Organelle marker proteins used to map human U-2 OS osteosarcoma cells by detergent fractionation and label-free DIA mass spectrometry (rows 1–257 of 515)

U-2 OS osteosarcoma cells were separated by stepwise extraction with increasingly stringent detergent buffers, which release cytosolic, membrane-bound, nuclear and chromatin-associated proteins in sequence. Each fraction was analysed by label-free data-independent acquisition mass spectrometry. Marker proteins of well-known location define each compartment and serve as the training set for classifying the remaining proteins by their fractionation profile.

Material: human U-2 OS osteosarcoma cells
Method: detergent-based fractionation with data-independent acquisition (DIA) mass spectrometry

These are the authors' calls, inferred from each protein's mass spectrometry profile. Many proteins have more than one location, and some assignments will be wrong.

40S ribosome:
RPS11 (Small ribosomal subunit protein uS17); RPS12 (Small ribosomal subunit protein eS12); RPS13 (Small ribosomal subunit protein uS15); RPS15 (Small ribosomal subunit protein uS19); RPS15A (Small ribosomal subunit protein uS8); RPS16 (Small ribosomal subunit protein uS9); RPS17 (Small ribosomal subunit protein eS17); RPS18 (Small ribosomal subunit protein uS13); RPS19 (Small ribosomal subunit protein eS19); RPS2 (Small ribosomal subunit protein uS5); RPS23 (Small ribosomal subunit protein uS12); RPS25 (Small ribosomal subunit protein eS25); RPS26 (Small ribosomal subunit protein eS26); RPS3 (Small ribosomal subunit protein uS3); RPS3A (Small ribosomal subunit protein eS1); RPS4X (Small ribosomal subunit protein eS4, X isoform); RPS5 (Small ribosomal subunit protein uS7); RPS6 (Small ribosomal subunit protein eS6); RPS7 (Small ribosomal subunit protein eS7); RPS8 (Small ribosomal subunit protein eS8); RPS9 (Small ribosomal subunit protein uS4); RPSA (Small ribosomal subunit protein uS2).

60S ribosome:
RPL10 (Large ribosomal subunit protein uL16); RPL10A (Large ribosomal subunit protein uL1); RPL12 (Large ribosomal subunit protein uL11); RPL13 (Large ribosomal subunit protein eL13); RPL13A (Large ribosomal subunit protein uL13); RPL15 (Large ribosomal subunit protein eL15); RPL18 (Large ribosomal subunit protein eL18); RPL18A (Large ribosomal subunit protein eL20); RPL19 (Large ribosomal subunit protein eL19); RPL21 (Large ribosomal subunit protein eL21); RPL22 (Large ribosomal subunit protein eL22); RPL23 (Large ribosomal subunit protein uL14); RPL23A (Large ribosomal subunit protein uL23); RPL24 (Large ribosomal subunit protein eL24); RPL27 (Large ribosomal subunit protein eL27); RPL27A (Large ribosomal subunit protein uL15); RPL28 (Large ribosomal subunit protein eL28).
RPL29 (Large ribosomal subunit protein eL29); RPL3 (Large ribosomal subunit protein uL3); RPL30 (Large ribosomal subunit protein eL30); RPL31 (Large ribosomal subunit protein eL31); RPL32 (Large ribosomal subunit protein eL32); RPL34 (Large ribosomal subunit protein eL34); RPL35 (Large ribosomal subunit protein uL29); RPL35A (Large ribosomal subunit protein eL33); RPL36A (Large ribosomal subunit protein eL42); RPL37A (Large ribosomal subunit protein eL43); RPL38 (Large ribosomal subunit protein eL38); RPL4 (Large ribosomal subunit protein uL4); RPL5 (Large ribosomal subunit protein uL18); RPL6 (Large ribosomal subunit protein eL6); RPL7 (Large ribosomal subunit protein uL30); RPL7A (Large ribosomal subunit protein eL8); RPL8 (Large ribosomal subunit protein uL2).
RPL9 (Large ribosomal subunit protein uL6); RPLP0 (Large ribosomal subunit protein uL10).

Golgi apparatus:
B3GAT3 (Galactosylgalactosylxylosylprotein 3-beta-glucuronosyltransferase 3); BPNT2 (Golgi-resident adenosine 3',5'-bisphosphate 3'-phosphatase); FAM3C (Protein FAM3C): annotated in UniProt as secreted and cytoplasmic vesicle; FUT8 (Alpha-(1,6)-fucosyltransferase); GALNT2 (Polypeptide N-acetylgalactosaminyltransferase 2); GALNT7 (N-acetylgalactosaminyltransferase 7); GOLGA5 (Golgin subfamily A member 5); GOLIM4 (Golgi integral membrane protein 4); GOSR1 (Golgi SNAP receptor complex member 1); HS2ST1 (Heparan sulfate 2-O-sulfotransferase 1); MAN1A1 (Mannosyl-oligosaccharide 1,2-alpha-mannosidase IA); MAN1A2 (Mannosyl-oligosaccharide 1,2-alpha-mannosidase IB); MAN2A1 (Alpha-mannosidase 2); MGAT1 (Alpha-1,3-mannosyl-glycoprotein 2-beta-N-acetylglucosaminyltransferase); MGAT2 (Alpha-1,6-mannosyl-glycoprotein 2-beta-N-acetylglucosaminyltransferase); SDF4 (45 kDa calcium-binding protein); SLC35B2 (Adenosine 3'-phospho 5'-phosphosulfate transporter 1); TM9SF1 (Transmembrane 9 superfamily member 1): annotated in UniProt as lysosome and cytoplasmic vesicle.
TM9SF4 (Transmembrane 9 superfamily member 4); TMEM165 (Putative divalent cation/proton antiporter TMEM165); TPST2 (Protein-tyrosine sulfotransferase 2); YIPF3 (Protein YIPF3); ZFPL1 (Zinc finger protein-like 1).

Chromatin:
ARID2 (AT-rich interactive domain-containing protein 2); BAZ1A (Bromodomain adjacent to zinc finger domain protein 1A); BAZ1B (Tyrosine-protein kinase BAZ1B); CBX5 (Chromobox protein homolog 5); GLYR1 (Cytokine-like nuclear factor N-PAC); H1-0 (Histone H1.0); H1-2 (Histone H1.2); H2AX (Histone H2AX); H4C1 (Histone H4); HP1BP3 (Heterochromatin protein 1-binding protein 3); KAT7 (Histone acetyltransferase KAT7); KIF4A (Chromosome-associated kinesin KIF4A); MKI67 (Proliferation marker protein Ki-67); RIF1 (Telomere-associated protein RIF1); SMARCA5 (SWI/SNF-related matrix-associated actin-dependent regulator of chromatin subfamily A member 5).

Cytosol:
AARS1 (Alanine--tRNA ligase, cytoplasmic); ARHGDIA (Rho GDP-dissociation inhibitor 1); ATIC (Bifunctional purine biosynthesis protein ATIC); BCAT1 (Branched-chain-amino-acid aminotransferase, cytosolic); CA2 (Carbonic anhydrase 2); CAPN1 (Calpain-1 catalytic subunit); CAPNS1 (Calpain small subunit 1); CDC37 (Hsp90 co-chaperone Cdc37); CNDP2 (Cytosolic non-specific dipeptidase); ESD (S-formylglutathione hydrolase); FABP5 (Fatty acid-binding protein 5); FAH (Fumarylacetoacetase); GBE1 (1,4-alpha-glucan-branching enzyme); GDI2 (Rab GDP dissociation inhibitor beta); GFUS (GDP-L-fucose synthase).
GLO1 (Lactoylglutathione lyase); GSS (Glutathione synthetase); HPRT1 (Hypoxanthine-guanine phosphoribosyltransferase); HSP90AB1 (Heat shock protein HSP 90-beta); HSPA4 (Heat shock 70 kDa protein 4); HSPH1 (Heat shock protein 105 kDa); LDHB (L-lactate dehydrogenase B chain); NHLRC2 (NHL repeat-containing protein 2); NPEPPS (Puromycin-sensitive aminopeptidase); PAFAH1B3 (Platelet-activating factor acetylhydrolase IB subunit alpha1); PFN1 (Profilin-1); PGAM1 (Phosphoglycerate mutase 1); PGLS (6-phosphogluconolactonase); PHPT1 (14 kDa phosphohistidine phosphatase); PNP (Purine nucleoside phosphorylase).
PPP5C (Serine/threonine-protein phosphatase 5); PRDX6 (Peroxiredoxin-6); PREP (Prolyl endopeptidase); PSAT1 (Phosphoserine aminotransferase); RANBP1 (Ran-specific GTPase-activating protein); SRM (Spermidine synthase); TALDO1 (Transaldolase); THOP1 (Thimet oligopeptidase); TTLL12 (Tubulin--tyrosine ligase-like protein 12).

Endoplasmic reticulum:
ALG1 (Chitobiosyldiphosphodolichol beta-mannosyltransferase); ALG5 (Dolichyl-phosphate beta-glucosyltransferase); ASPH (Aspartyl/asparaginyl beta-hydroxylase); ATP2A2 (Sarcoplasmic/endoplasmic reticulum calcium ATPase 2); AUP1 (Lipid droplet-regulating VLDL assembly factor AUP1); B3GLCT (Beta-1,3-glucosyltransferase); CNPY2 (Protein canopy homolog 2); CNPY3 (Protein canopy homolog 3); COLGALT1 (Procollagen galactosyltransferase 1); CYP51A1 (Lanosterol 14-alpha demethylase); DDOST (Dolichyl-diphosphooligosaccharide--protein glycosyltransferase 48 kDa subunit); DHCR7 (7-dehydrocholesterol reductase); DNAJC10 (DnaJ homolog subfamily C member 10); DNAJC3 (DnaJ homolog subfamily C member 3); EMC3 (ER membrane protein complex subunit 3); EOGT (EGF domain-specific O-linked N-acetylglucosamine transferase); ERLEC1 (Endoplasmic reticulum lectin 1); ERLIN1 (Erlin-1); ERLIN2 (Erlin-2); ERMP1 (Endoplasmic reticulum metallopeptidase 1); ERP29 (Endoplasmic reticulum resident protein 29); ERP44 (Endoplasmic reticulum resident protein 44).
FDFT1 (Squalene synthase); FKBP7 (Peptidyl-prolyl cis-trans isomerase FKBP7); GPAA1 (GPI-anchor transamidase component GPAA1); GPAT4 (Glycerol-3-phosphate acyltransferase 4); HACD3 (Very-long-chain (3R)-3-hydroxyacyl-CoA dehydratase 3); HYOU1 (Hypoxia up-regulated protein 1); ITPR3 (Inositol 1,4,5-trisphosphate-gated calcium channel ITPR3); JAGN1 (Protein jagunal homolog 1); LCLAT1 (Lysocardiolipin acyltransferase 1); LMF2 (Lipase maturation factor 2); LSS (Lanosterol synthase); MIA3 (Transport and Golgi organization protein 1 homolog); MINPP1 (Multiple inositol polyphosphate phosphatase 1); MLEC (Malectin); MOGS (Mannosyl-oligosaccharide glucosidase); NBAS (NBAS subunit of NRZ tethering complex); P3H1 (Prolyl 3-hydroxylase 1); P4HB (Protein disulfide-isomerase); PDIA3 (Protein disulfide-isomerase A3); PDIA4 (Protein disulfide-isomerase A4); PDIA5 (Protein disulfide-isomerase A5); PGRMC1 (Membrane-associated progesterone receptor component 1).
PIGK (GPI-anchor transamidase); PIGS (GPI-anchor transamidase component PIGS); PIGT (GPI-anchor transamidase component PIGT); PLOD3 (Multifunctional procollagen lysine hydroxylase and glycosyltransferase LH3); POFUT1 (GDP-fucose protein O-fucosyltransferase 1); POGLUT1 (Protein O-glucosyltransferase 1); POGLUT3 (Protein O-glucosyltransferase 3); POR (NADPH--cytochrome P450 reductase); PPIB (Peptidyl-prolyl cis-trans isomerase B); PRKCSH (Glucosidase 2 subunit beta); PTPN1 (Tyrosine-protein phosphatase non-receptor type 1); RCN1 (Reticulocalbin-1); RDH11 (Retinol dehydrogenase 11); RPN1 (Dolichyl-diphosphooligosaccharide--protein glycosyltransferase subunit 1); SEC61A1 (Protein transport protein Sec61 subunit alpha isoform 1); SEC62 (Translocation protein SEC62); SEC63 (Translocation protein SEC63 homolog); SEL1L (Protein sel-1 homolog 1); SERPINH1 (Serpin H1); SIL1 (Nucleotide exchange factor SIL1); SLC27A4 (Long-chain fatty acid transport protein 4); SLC33A1 (Acetyl-coenzyme A transporter 1).
SPCS2 (Signal peptidase complex subunit 2); SPTLC1 (Serine palmitoyltransferase 1); SPTLC2 (Serine palmitoyltransferase 2); SRPRA (Signal recognition particle receptor subunit alpha); SRPRB (Signal recognition particle receptor subunit beta); SSR1 (Translocon-associated protein subunit alpha); STT3A (Dolichyl-diphosphooligosaccharide--protein glycosyltransferase subunit STT3A); STT3B (Dolichyl-diphosphooligosaccharide--protein glycosyltransferase subunit STT3B); SYVN1 (E3 ubiquitin-protein ligase synoviolin); TAP1 (Antigen peptide transporter 1); TAP2 (Antigen peptide transporter 2); TECR (Very-long-chain enoyl-CoA reductase); TMEM214 (Transmembrane protein 214); TMX1 (Thioredoxin-related transmembrane protein 1); TMX3 (Protein disulfide-isomerase TMX3); TRAM1 (Translocating chain-associated membrane protein 1); TXNDC12 (Thioredoxin domain-containing protein 12); TXNDC5 (Thioredoxin domain-containing protein 5); VAPB (Vesicle-associated membrane protein-associated protein B/C).

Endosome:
ATP11B (Phospholipid-transporting ATPase IF); DNAJC13 (DnaJ homolog subfamily C member 13); ECE1 (Endothelin-converting enzyme 1): annotated in UniProt as cell membrane; HGS (Hepatocyte growth factor-regulated tyrosine kinase substrate); MRC2 (C-type mannose receptor 2); RAB14 (Ras-related protein Rab-14); RAB4A (Ras-related protein Rab-4A); SCAMP1 (Secretory carrier-associated membrane protein 1); SCAMP2 (Secretory carrier-associated membrane protein 2); STX12 (Syntaxin-12); STX7 (Syntaxin-7); STX8 (Syntaxin-8); TFRC (Transferrin receptor protein 1): annotated in UniProt as cell membrane and melanosome; VAMP3 (Vesicle-associated membrane protein 3); VPS26B (Vacuolar protein sorting-associated protein 26B); VPS29 (Vacuolar protein sorting-associated protein 29); VPS45 (Vacuolar protein sorting-associated protein 45); VTI1A (Vesicle transport through interaction with t-SNAREs homolog 1A): annotated in UniProt as cytoplasmic vesicle and Golgi; VTI1B (Vesicle transport through interaction with t-SNAREs homolog 1B); WDFY1 (WD repeat and FYVE domain-containing protein 1).

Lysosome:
ACP2 (Lysosomal acid phosphatase); ARSA (Arylsulfatase A); CTSA (Lysosomal protective protein); CTSB (Cathepsin B); CTSC (Dipeptidyl peptidase 1); CTSD (Cathepsin D); CTSL (Procathepsin L); CTSZ (Cathepsin Z).
DNASE2 (Deoxyribonuclease-2-alpha); DPP7 (Dipeptidyl peptidase 2); GAA (Lysosomal alpha-glucosidase); GALC (Galactocerebrosidase); GALNS (N-acetylgalactosamine-6-sulfatase); GBA1 (Lysosomal acid glucosylceramidase); GGH (Gamma-glutamyl hydrolase); GLA (Alpha-galactosidase A).
GLB1 (Beta-galactosidase).

Each compartment is represented by well-characterised residents, including transferrin receptor, HGS and VPS29 for endosomes, CD44 and the amino acid transporter SLC7A5 for the plasma membrane, and AGPS and GNPAT for peroxisomes. Because detergent extraction separates compartments by solubility rather than density, organelles with similar membrane properties may be harder to resolve from one another than in centrifugation-based maps.